Title: csoR (Copper-sensing transcriptional repressor CsoR) in Mycobacterium tuberculosis

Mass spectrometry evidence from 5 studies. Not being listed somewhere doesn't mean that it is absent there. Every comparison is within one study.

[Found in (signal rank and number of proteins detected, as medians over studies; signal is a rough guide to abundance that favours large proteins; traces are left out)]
- cultured cells [no. 1600 of 2500 (3 studies, 240 to 1700)]

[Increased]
- Mycobacterium tuberculosis H37Rv cultures in Sauton's medium; zinc-limited vs zinc-replete medium: 20× (n=3)

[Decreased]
- Mycobacterium tuberculosis H37Ra cells grown in 7H9 medium with OADC; corramycin (0.125x MIC, 5 d) vs DMSO: 1.7× (n=4)